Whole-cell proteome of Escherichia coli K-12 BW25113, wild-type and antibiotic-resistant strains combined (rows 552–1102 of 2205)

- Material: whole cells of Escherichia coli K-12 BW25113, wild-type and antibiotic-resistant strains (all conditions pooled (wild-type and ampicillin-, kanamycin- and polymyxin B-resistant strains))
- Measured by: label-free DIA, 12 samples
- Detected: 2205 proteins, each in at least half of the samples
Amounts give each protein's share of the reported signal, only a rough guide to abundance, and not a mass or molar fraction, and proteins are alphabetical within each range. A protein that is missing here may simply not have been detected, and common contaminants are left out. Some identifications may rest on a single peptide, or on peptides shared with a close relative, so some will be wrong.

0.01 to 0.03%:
Symbol,Name
acs,Acetyl-coenzyme A synthetase
ais,Lipopolysaccharide core heptose(II)-phosphate phosphatase
aldB,Aldehyde dehydrogenase B
allR,HTH-type transcriptional repressor AllR
alsB,D-allose-binding periplasmic protein
apt,Adenine phosphoribosyltransferase
argE,Acetylornithine deacetylase
argG,Argininosuccinate synthase
argS,Arginine--tRNA ligase
argT,Lysine/arginine/ornithine-binding periplasmic protein
arnA,Bifunctional polymyxin resistance protein ArnA
arnB,UDP-4-amino-4-deoxy-L-arabinose--oxoglutarate aminotransferase
arnC,Undecaprenyl-phosphate 4-deoxy-4-formamido-L-arabinose transferase
aroA,3-phosphoshikimate 1-carboxyvinyltransferase
aroB,3-dehydroquinate synthase
aroG,"Phospho-2-dehydro-3-deoxyheptonate aldolase, Phe-sensitive"
artP,Arginine transport ATP-binding protein ArtP
atpC,ATP synthase epsilon chain
bamE,Outer membrane protein assembly factor BamE
bdcR,HTH-type transcriptional repressor BdcR
bglA,6-phospho-beta-glucosidase BglA
bglX,Periplasmic beta-glucosidase
bolA,DNA-binding transcriptional regulator BolA
borD,Prophage lipoprotein Bor homolog
btuB,Vitamin B12 transporter BtuB
btuE,Thioredoxin/glutathione peroxidase BtuE
cadB,Cadaverine/lysine antiporter
carB,Carbamoyl phosphate synthase large chain
chrR,Quinone reductase
corA,Magnesium transport protein CorA
corC,Magnesium and cobalt efflux protein CorC
cpdB,"2',3'-cyclic-nucleotide 2'-phosphodiesterase/3'-nucleotidase"
cpxR,Transcriptional regulatory protein CpxR
cra,Catabolite repressor/activator
creA,Protein CreA
crl,Sigma factor-binding protein Crl
curA,NADPH-dependent curcumin reductase
cyoA,Cytochrome bo(3) ubiquinol oxidase subunit 2
cyoB,Cytochrome bo(3) ubiquinol oxidase subunit 1
cysB,HTH-type transcriptional regulator CysB
dacC,D-alanyl-D-alanine carboxypeptidase DacC
damX,Cell division protein DamX
dapB,4-hydroxy-tetrahydrodipicolinate reductase
darP,Dual-action ribosomal maturation protein DarP
dcp,Dipeptidyl carboxypeptidase
dcuC,Anaerobic C4-dicarboxylate transporter DcuC
ddlA,D-alanine--D-alanine ligase A
ddlB,D-alanine--D-alanine ligase B
dedA,Protein DedA
def,Peptide deformylase
degQ,Periplasmic pH-dependent serine endoprotease DegQ
deoA,Thymidine phosphorylase
der,GTPase Der
dhaK,"PEP-dependent dihydroxyacetone kinase, dihydroxyacetone-binding subunit DhaK"
dhaL,"PEP-dependent dihydroxyacetone kinase, ADP-binding subunit DhaL"
dld,Quinone-dependent D-lactate dehydrogenase
dmlA,D-malate dehydrogenase [decarboxylating]
dnaN,Beta sliding clamp
dsbB,Disulfide bond formation protein B
dsbC,Thiol:disulfide interchange protein DsbC
dsbE,Thiol:disulfide interchange protein DsbE
dsdA,D-serine dehydratase
dtpA,Dipeptide and tripeptide permease A
dxs,1-deoxy-D-xylulose-5-phosphate synthase
eco,Ecotin
elaA,Protein ElaA
emrA,Multidrug export protein EmrA
engB,Probable GTP-binding protein EngB
envC,Murein hydrolase activator EnvC
epmA,Elongation factor P--(R)-beta-lysine ligase
eptA,Phosphoethanolamine transferase EptA
era,GTPase Era
erpA,Iron-sulfur cluster insertion protein ErpA
exbB,Biopolymer transport protein ExbB
fadM,Long-chain acyl-CoA thioesterase FadM
fadR,Fatty acid metabolism regulator protein
fbp,"Fructose-1,6-bisphosphatase class 1"
fdhE,Protein FdhE
fdnG,"Formate dehydrogenase, nitrate-inducible, major subunit"
fdnH,"Formate dehydrogenase, nitrate-inducible, iron-sulfur subunit"
fdoG,Formate dehydrogenase-O major subunit
fdoH,Formate dehydrogenase-O iron-sulfur subunit
fkpB,FKBP-type 16 kDa peptidyl-prolyl cis-trans isomerase
flgD,Basal-body rod modification protein FlgD
flgE,Flagellar hook protein FlgE
flgK,Flagellar hook-associated protein 1
fliA,RNA polymerase sigma factor FliA
fliG,Flagellar motor switch protein FliG
fliL,Flagellar protein FliL
fliM,Flagellar motor switch protein FliM
flu,Antigen 43
fmt,Methionyl-tRNA formyltransferase
fnr,Fumarate and nitrate reduction regulatory protein
folA,Dihydrofolate reductase
folD,Bifunctional protein FolD
folE,GTP cyclohydrolase 1
folP,Dihydropteroate synthase
folX,Dihydroneopterin triphosphate 2'-epimerase
fpr,Flavodoxin/ferredoxin--NADP reductase
fre,NAD(P)H-flavin reductase
frmA,S-(hydroxymethyl)glutathione dehydrogenase
frmR,Transcriptional repressor FrmR
frsA,Esterase FrsA
fruB,Multiphosphoryl transfer protein
ftsA,Cell division protein FtsA
ftsE,Cell division ATP-binding protein FtsE
ftsY,Signal recognition particle receptor FtsY
fucO,Lactaldehyde reductase
fucR,L-fucose operon activator
fur,Ferric uptake regulation protein
gabD,Succinate-semialdehyde dehydrogenase [NADP(+)] GabD
gabT,4-aminobutyrate aminotransferase GabT
gadB,Glutamate decarboxylase beta
gadC,Glutamate/gamma-aminobutyrate antiporter
galE,UDP-glucose 4-epimerase
galF,UTP--glucose-1-phosphate uridylyltransferase
galK,Galactokinase
galM,Aldose 1-epimerase
garL,5-keto-4-deoxy-D-glucarate aldolase
garR,2-hydroxy-3-oxopropionate reductase
gcd,Quinoprotein glucose dehydrogenase
ghrA,Glyoxylate/hydroxypyruvate reductase A
ghrB,Glyoxylate/hydroxypyruvate reductase B
glcB,Malate synthase G
glgC,Glucose-1-phosphate adenylyltransferase
glnP,Glutamine transport system permease protein GlnP
glnQ,Glutamine transport ATP-binding protein GlnQ
gloB,Hydroxyacylglutathione hydrolase GloB
gloC,Hydroxyacylglutathione hydrolase GloC
glpX,"Fructose-1,6-bisphosphatase 1 class 2"
gltD,Glutamate synthase [NADPH] small chain
gltI,Glutamate/aspartate import solute-binding protein
gmk,Guanylate kinase
gnsA,Protein GnsA
gntU,Low-affinity gluconate transporter
gor,Glutathione reductase
gpmB,Probable phosphoglycerate mutase GpmB
grxD,Glutaredoxin 4
gshA,Glutamate--cysteine ligase
gstB,Glutathione S-transferase GstB
guaC,GMP reductase
gutQ,Arabinose 5-phosphate isomerase GutQ
gyrB,DNA gyrase subunit B
hcxB,Hydroxycarboxylate dehydrogenase B
hemC,Porphobilinogen deaminase
hemE,Uroporphyrinogen decarboxylase
hemX,Protein HemX
hemY,Protein HemY
hfq,RNA-binding protein Hfq
hisB,Histidine biosynthesis bifunctional protein HisB
hisG,ATP phosphoribosyltransferase
hldE,Bifunctional protein HldE
hscA,Chaperone protein HscA
hxpB,Hexitol phosphatase B
hyaB,Hydrogenase-1 large chain
hybA,Hydrogenase-2 operon protein HybA
hybB,Probable Ni/Fe-hydrogenase 2 b-type cytochrome subunit
hybD,Hydrogenase 2 maturation protease
hypB,Hydrogenase maturation factor HypB
hypE,Carbamoyl dehydratase HypE
iadA,Isoaspartyl dipeptidase
ibpA,Small heat shock protein IbpA
ilvE,Branched-chain-amino-acid aminotransferase
insH1/insH3/insH7/…,Transposase InsH for insertion sequence element IS5A
iscU,Iron-sulfur cluster assembly scaffold protein IscU
ispA,Farnesyl diphosphate synthase
ispB,Octaprenyl diphosphate synthase
ispF,"2-C-methyl-D-erythritol 2,4-cyclodiphosphate synthase"
ispH,4-hydroxy-3-methylbut-2-enyl diphosphate reductase
katE,Catalase HPII
kdgK,2-dehydro-3-deoxygluconokinase
kdgR,HTH-type transcriptional regulator KdgR
kdsB,3-deoxy-manno-octulosonate cytidylyltransferase
kgtP,Alpha-ketoglutarate permease
lepB,Signal peptidase I
lipA,Lipoyl synthase
lldD,L-lactate dehydrogenase
lolB,Outer-membrane lipoprotein LolB
lolD,Lipoprotein-releasing system ATP-binding protein LolD
lpoA,Penicillin-binding protein activator LpoA
lptA,Lipopolysaccharide export system protein LptA
lptB,Lipopolysaccharide export system ATP-binding protein LptB
lptD,LPS-assembly protein LptD
lptE,LPS-assembly lipoprotein LptE
lptM,LPS-assembly lipoprotein LptM
lpxM,Lipid A biosynthesis myristoyltransferase
lpxT,Lipid A 1-diphosphate synthase
lrhA,Probable HTH-type transcriptional regulator LrhA
ltaE,Low specificity L-threonine aldolase
lysP,Lysine-specific permease LysP
malF,Maltose/maltodextrin transport system permease protein MalF
malK,Maltose/maltodextrin import ATP-binding protein MalK
malT,HTH-type transcriptional regulator MalT
manY,PTS system mannose-specific EIIC component
mdaB,NADPH:quinone oxidoreductase MdaB
metQ,D-methionine-binding lipoprotein MetQ
mioC,Protein MioC
mnmA,tRNA-specific 2-thiouridylase MnmA
mnmG,tRNA uridine 5-carboxymethylaminomethyl modification enzyme MnmG
mntR,Transcriptional regulator MntR
modC,Molybdenum import ATP-binding protein ModC
modE,DNA-binding transcriptional dual regulator ModE
moeA,Molybdopterin molybdenumtransferase
msbA,ATP-dependent lipid A-core flippase
mscS,Small-conductance mechanosensitive channel
msrA,Peptide methionine sulfoxide reductase MsrA
msrC,Free methionine-R-sulfoxide reductase
mtfA,Mlc titration factor A
mtlA,PTS system mannitol-specific EIICBA component
mtlD,Mannitol-1-phosphate 5-dehydrogenase
mukB,Chromosome partition protein MukB
mukE,Chromosome partition protein MukE
murC,UDP-N-acetylmuramate--L-alanine ligase
murD,UDP-N-acetylmuramoylalanine--D-glutamate ligase
murE,"UDP-N-acetylmuramoyl-L-alanyl-D-glutamate--2,6-diaminopimelate ligase"
nagA,N-acetylglucosamine-6-phosphate deacetylase
nagC,DNA-binding transcriptional dual regulator NagC
nagD,Ribonucleotide monophosphatase NagD
nagE,PTS system N-acetylglucosamine-specific EIICBA component
nanE,Putative N-acetylmannosamine-6-phosphate 2-epimerase
narG,Respiratory nitrate reductase 1 alpha chain
narH,Respiratory nitrate reductase 1 beta chain
narI,Respiratory nitrate reductase 1 gamma chain
narK,Nitrate/nitrite antiporter NarK
narL,Nitrate/nitrite response regulator protein NarL
nfo,Endonuclease 4
nhaB,Na(+)/H(+) antiporter NhaB
nikA,Nickel-binding periplasmic protein
nirB,Nitrite reductase (NADH) large subunit
nlpD,Murein hydrolase activator NlpD
nrdB,Ribonucleoside-diphosphate reductase 1 subunit beta
nrdD,Anaerobic ribonucleoside-triphosphate reductase
nrdR,Transcriptional repressor NrdR
nuoE,NADH-quinone oxidoreductase subunit E
nuoH,NADH-quinone oxidoreductase subunit H
nuoK,NADH-quinone oxidoreductase subunit K
nuoN,NADH-quinone oxidoreductase subunit N
nupG,Nucleoside permease NupG
obgE,GTPase ObgE/CgtA
ompC,Outer membrane porin C
ompF,Outer membrane porin F
oppB,Oligopeptide transport system permease protein OppB
oppC,Oligopeptide transport system permease protein OppC
oppF,Oligopeptide transport ATP-binding protein OppF
osmC,Peroxiredoxin OsmC
osmY,Osmotically-inducible protein Y
otsA,Trehalose-6-phosphate synthase
oxyR,DNA-binding transcriptional dual regulator OxyR
panD,Aspartate 1-decarboxylase
parC,DNA topoisomerase 4 subunit A
pdxB,Erythronate-4-phosphate dehydrogenase
pdxH,Pyridoxine/pyridoxamine 5'-phosphate oxidase
pdxI,Pyridoxine 4-dehydrogenase
pdxJ,Pyridoxine 5'-phosphate synthase
pdxK,Pyridoxine/pyridoxal/pyridoxamine kinase
pdxY,Pyridoxal kinase PdxY
pepA,Cytosol aminopeptidase
pepE,Peptidase E
pepP,Xaa-Pro aminopeptidase
pfkB,ATP-dependent 6-phosphofructokinase isozyme 2
pgsA,CDP-diacylglycerol--glycerol-3-phosphate 3-phosphatidyltransferase
pheA,Bifunctional chorismate mutase/prephenate dehydratase
phoP,Transcriptional regulatory protein PhoP
phoU,Phosphate-specific transport system accessory protein PhoU
pitA,Low-affinity inorganic phosphate transporter PitA
plsB,Glycerol-3-phosphate acyltransferase
plsC,1-acyl-sn-glycerol-3-phosphate acyltransferase
pmbA,Metalloprotease PmbA
pntB,NAD(P) transhydrogenase subunit beta
polA,DNA polymerase I
potA,Spermidine/putrescine import ATP-binding protein PotA
poxB,Pyruvate dehydrogenase [ubiquinone]
ppiA,Peptidyl-prolyl cis-trans isomerase A
ppnN,Pyrimidine/purine nucleotide 5'-monophosphate nucleosidase
ppnP,Pyrimidine/purine nucleoside phosphorylase
prc,Tail-specific protease
preA,NAD-dependent dihydropyrimidine dehydrogenase subunit PreA
prfC,Peptide chain release factor RF3
prlC,Oligopeptidase A
prmB,Ribosomal protein uL3 glutamine methyltransferase
proA,Gamma-glutamyl phosphate reductase
proB,Glutamate 5-kinase
proP,Proline/betaine transporter
proV,Glycine betaine/proline betaine transport system ATP-binding protein ProV
proW,Glycine betaine/proline betaine transport system permease protein ProW
proX,Glycine betaine/proline betaine-binding periplasmic protein
proXp-y,Multifunctional Ser/Thr-tRNA deacylase ProXp-y
psd,Phosphatidylserine decarboxylase proenzyme
pspA,Phage shock protein A
pspB,Phage shock protein B
pspE,Thiosulfate sulfurtransferase PspE
pssA,CDP-diacylglycerol--serine O-phosphatidyltransferase PssA
pth,Peptidyl-tRNA hydrolase
purH,Bifunctional purine biosynthesis protein PurH
purL,Phosphoribosylformylglycinamidine synthase
purU,Formyltetrahydrofolate deformylase
putA,Bifunctional protein PutA
pyrB,Aspartate carbamoyltransferase catalytic subunit
pyrC,Dihydroorotase
pyrF,Orotidine 5'-phosphate decarboxylase
pyrI,Aspartate carbamoyltransferase regulatory chain
qorA,Quinone oxidoreductase 1
queD,"6-carboxy-5,6,7,8-tetrahydropterin synthase"
rapA,RNA polymerase-associated protein RapA
rbsC,Ribose import permease protein RbsC
rbsD,D-ribose pyranase
rbsK,Ribokinase
rcnB,Nickel/cobalt homeostasis protein RcnB
rcsF,Outer membrane lipoprotein RcsF
rdgB,dITP/XTP pyrophosphatase
rdgC,Recombination-associated protein RdgC
rfbB,"dTDP-glucose 4,6-dehydratase 1"
rfbC,"dTDP-4-dehydrorhamnose 3,5-epimerase"
rfbD,dTDP-4-dehydrorhamnose reductase
rhlB,ATP-dependent RNA helicase RhlB
ribD,Riboflavin biosynthesis protein RibD
rimM,Ribosome maturation factor RimM
rimO,Ribosomal protein uS12 methylthiotransferase RimO
rlmE,Ribosomal RNA large subunit methyltransferase E
rlmI,Ribosomal RNA large subunit methyltransferase I
rlmJ,Ribosomal RNA large subunit methyltransferase J
rlmL,Ribosomal RNA large subunit methyltransferase K/L
rlmN,Dual-specificity RNA methyltransferase RlmN
rlpA,Endolytic peptidoglycan transglycosylase RlpA
rluB,Ribosomal large subunit pseudouridine synthase B
rluC,Ribosomal large subunit pseudouridine synthase C
rluD,Ribosomal large subunit pseudouridine synthase D
rnb,Exoribonuclease 2
rnc,Ribonuclease 3
rne,Ribonuclease E
rnlA,mRNA endoribonuclease toxin LS
rnr,Ribonuclease R
rob,Right origin-binding protein
rodZ,Cytoskeleton protein RodZ
rpe,Ribulose-phosphate 3-epimerase
rplW,Large ribosomal subunit protein uL23
rsfS,Ribosomal silencing factor RsfS
rsmA,Ribosomal RNA small subunit methyltransferase A
rsmB,Ribosomal RNA small subunit methyltransferase B
rsmC,Ribosomal RNA small subunit methyltransferase C
rsmG,Ribosomal RNA small subunit methyltransferase G
rsmH,Ribosomal RNA small subunit methyltransferase H
rsuA,Ribosomal small subunit pseudouridine synthase A
sdhC,Succinate dehydrogenase cytochrome b556 subunit
secF,Protein translocase subunit SecF
serA,D-3-phosphoglycerate dehydrogenase
slt,Soluble lytic murein transglycosylase
slyA,Transcriptional regulator SlyA
speA,Biosynthetic arginine decarboxylase
speE,Polyamine aminopropyltransferase
sppA,Protease 4
srlB,PTS system glucitol/sorbitol-specific EIIA component
srmB,ATP-dependent RNA helicase SrmB
sseB,Protein SseB
sspB,Stringent starvation protein B
sthA,Soluble pyridine nucleotide transhydrogenase
stpA,DNA-binding protein StpA
sucA,2-oxoglutarate dehydrogenase E1 component
talA,Transaldolase A
tatA,Sec-independent protein translocase protein TatA
tatE,Sec-independent protein translocase protein TatE
tcyJ,L-cystine-binding protein TcyJ
tcyP,L-cystine transporter TcyP
tdcC,Threonine/serine transporter TdcC
tdk,Thymidine kinase
tehB,Tellurite methyltransferase
tesB,Acyl-CoA thioesterase 2
thiI,tRNA sulfurtransferase
thiL,Thiamine-monophosphate kinase
thrA,Bifunctional aspartokinase/homoserine dehydrogenase 1
thrC,Threonine synthase
tldD,Metalloprotease TldD
tolB,Tol-Pal system protein TolB
tolQ,Tol-Pal system protein TolQ
tolR,Tol-Pal system protein TolR
topA,DNA topoisomerase 1
trhP,tRNA hydroxylation protein P
trpR,Trp operon repressor
truB,tRNA pseudouridine synthase B
tsaC,Threonylcarbamoyl-AMP synthase
ttcA,tRNA-cytidine(32) 2-sulfurtransferase
tyrB,Aromatic-amino-acid aminotransferase
tyrR,HTH-type transcriptional regulatory protein TyrR
ubiF,3-demethoxyubiquinol 3-hydroxylase
ubiI,2-octaprenylphenol hydroxylase
udk,Uridine kinase
uppP,Undecaprenyl-diphosphatase
usg,USG-1 protein
ushA,Protein UshA
uspD,Universal stress protein D
uspE,Universal stress protein E
uup,ATP-binding protein Uup
uvrB,UvrABC system protein B
uvrY,Response regulator UvrY
uxaC,Uronate isomerase
uxuA,Mannonate dehydratase
uxuB,D-mannonate oxidoreductase
waaG,Lipopolysaccharide glucosyltransferase WaaG
wbbI,"Beta-1,6-galactofuranosyltransferase WbbI"
wecA,Undecaprenyl-phosphate alpha-N-acetylglucosaminyl 1-phosphate transferase
wzzE,ECA polysaccharide chain length modulation protein
xthA,Exodeoxyribonuclease III
yadG,Uncharacterized ABC transporter ATP-binding protein YadG
yagE,Putative 2-dehydro-3-deoxy-D-gluconate aldolase YagE
yahK,Aldehyde reductase YahK
yaiI,UPF0178 protein YaiI
yaiL,Uncharacterized protein YaiL
yajD,Putative HNH nuclease YajD
yajL,Protein/nucleic acid deglycase 3
yajO,1-deoxyxylulose-5-phosphate synthase YajO
ybeD,UPF0250 protein YbeD
ybeL,Uncharacterized protein YbeL
ybfF,Esterase YbfF
ybgI,GTP cyclohydrolase 1 type 2 homolog
ybhC,Putative acyl-CoA thioester hydrolase YbhC
ybhG,UPF0194 membrane protein YbhG
ybhL,Inner membrane protein YbhL
ybiB,Uncharacterized protein YbiB
ybiS,"Probable L,D-transpeptidase YbiS"
ybiT,Probable ATP-binding protein YbiT
ybjN,Uncharacterized protein YbjN
ybjX,Uncharacterized protein YbjX
ycaC,Probable hydrolase YcaC
ycaR,UPF0434 protein YcaR
ycbJ,Uncharacterized protein YcbJ
yccF,Inner membrane protein YccF
ycdX,Probable phosphatase YcdX
yceD,Large ribosomal RNA subunit accumulation protein YceD
ycfP,UPF0227 protein YcfP
ychH,Uncharacterized protein YchH
yciA,Acyl-CoA thioester hydrolase YciA
yciH,Uncharacterized protein YciH
yciK,Uncharacterized oxidoreductase YciK
yciN,Protein YciN
yciO,Uncharacterized protein YciO
yciU,Putative double-stranded DNA mimic protein YciU
ydbK,Probable pyruvate-flavodoxin oxidoreductase
ydcH,Uncharacterized protein YdcH
ydcL,Uncharacterized lipoprotein YdcL
ydeN,Uncharacterized sulfatase YdeN
ydgA,Protein YdgA
ydhQ,Protein YdhQ
ydhR,Putative monooxygenase YdhR
ydiK,Putative transport protein YdiK
ydjY,Uncharacterized protein YdjY
yeaG,Serine/threonine kinase YeaG
yeaY,Uncharacterized lipoprotein YeaY
yebE,Inner membrane protein YebE
yedD,Uncharacterized lipoprotein YedD
yeeZ,Protein YeeZ
yeiP,Elongation factor P-like protein
yejK,Nucleoid-associated protein YejK
yejL,UPF0352 protein YejL
yfcE,Phosphodiesterase YfcE
yfcL,Uncharacterized protein YfcL
yfdH,Prophage bactoprenol glucosyl transferase homolog
yfeX,Dye-decolorizing peroxidase YfeX
yffB,Protein YffB
yfgM,Ancillary SecYEG translocon subunit
yfiF,Uncharacterized tRNA/rRNA methyltransferase YfiF
ygfB,UPF0149 protein YgfB
yggL,Uncharacterized protein YggL
yggS,Pyridoxal phosphate homeostasis protein
yggX,Probable Fe(2+)-trafficking protein
yghA,Uncharacterized oxidoreductase YghA
ygiB,UPF0441 protein YgiB
ygiC,Putative acid--amine ligase YgiC
ygiM,Uncharacterized protein YgiM
ygjR,Uncharacterized oxidoreductase YgjR
yhbS,Uncharacterized N-acetyltransferase YhbS
yhbW,Luciferase-like monooxygenase
yhfA,Protein YhfA
yhgF,Protein YhgF
yhhX,Uncharacterized oxidoreductase YhhX
yhiI,Uncharacterized protein YhiI
yhjJ,Protein YhjJ
yiaY,Probable alcohol dehydrogenase
yibL,Uncharacterized protein YibL
yibN,Uncharacterized protein YibN
yidA,Sugar phosphatase YidA
yidC,Membrane protein insertase YidC
yieP,Uncharacterized HTH-type transcriptional regulator YieP
yihD,Protein YihD
yihT,Sulfofructosephosphate aldolase
yihX,Alpha-D-glucose 1-phosphate phosphatase YihX
yiiM,Protein YiiM
yjaG,Uncharacterized protein YjaG
yjbJ,UPF0337 protein YjbJ
yjiA,Zinc chaperone YjiA
yjiM,Putative dehydratase subunit YjiM
yjjI,Uncharacterized protein YjjI
ynfB,UPF0482 protein YnfB
ynfF,Probable dimethyl sulfoxide reductase chain YnfF
ynhG,"Probable L,D-transpeptidase YnhG"
yniA,Probable ketoamine kinase YniA
ynjE,Thiosulfate sulfurtransferase YnjE
yoaF,Uncharacterized protein YoaF
yodB,Cytochrome b561 homolog 1
yqcA,Flavodoxin YqcA
yqgE,UPF0301 protein YqgE
yqhA,UPF0114 protein YqhA
yqhD,NADPH-dependent aldehyde reductase YqhD
yqjE,Inner membrane protein YqjE
ytfB,Cell division protein YtfB
zapA,Cell division protein ZapA
zapD,Cell division protein ZapD
zipA,Cell division protein ZipA
zntA,Zinc/cadmium/lead-transporting P-type ATPase
znuA,High-affinity zinc uptake system protein ZnuA

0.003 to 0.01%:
Gene,Protein name
anmK,Anhydro-N-acetylmuramic acid kinase
betB,Betaine aldehyde dehydrogenase
cmoA,Carboxy-S-adenosyl-L-methionine synthase
cydC,Glutathione/L-cysteine transport system ATP-binding/permease protein CydC
cysE,Serine acetyltransferase
dhaM,"PEP-dependent dihydroxyacetone kinase, phosphoryl donor subunit DhaM"
fhuA,Ferrichrome outer membrane transporter/phage receptor
flgM,Negative regulator of flagellin synthesis
fucI,L-fucose isomerase
glgP,Glycogen phosphorylase
hflX,GTPase HflX
ligA,DNA ligase
lpoB,Penicillin-binding protein activator LpoB
lpxL,Lipid A biosynthesis lauroyltransferase
moeB,Molybdopterin-synthase adenylyltransferase
mreC,Cell shape-determining protein MreC
mutS,DNA mismatch repair protein MutS
parE,DNA topoisomerase 4 subunit B
pcnB,Poly(A) polymerase I
plaP,Low-affinity putrescine importer PlaP
pncC,Nicotinamide-nucleotide amidohydrolase PncC
prfA,Peptide chain release factor RF1
pspC,Phage shock protein C
rna,Ribonuclease I
rpoE,ECF RNA polymerase sigma-E factor
tatB,Sec-independent protein translocase protein TatB
tdcA,HTH-type transcriptional regulator TdcA
thyA,Thymidylate synthase
trmA,tRNA/tmRNA (uracil-C(5))-methyltransferase
trmB,tRNA (guanine-N(7)-)-methyltransferase
trmD,tRNA (guanine-N(1)-)-methyltransferase
tsaD,tRNA N6-adenosine threonylcarbamoyltransferase
ubiD,3-octaprenyl-4-hydroxybenzoate carboxy-lyase
ugd,UDP-glucose 6-dehydrogenase
wbbJ,Putative lipopolysaccharide biosynthesis O-acetyl transferase WbbJ
ybbO,Uncharacterized oxidoreductase YbbO
yciC,UPF0259 membrane protein YciC
yeaE,Methylglyoxal reductase YeaE
yfgG,Protein YfgG
ygiF,Inorganic triphosphatase
yhdE,dTTP/UTP pyrophosphatase
yncE,Uncharacterized protein YncE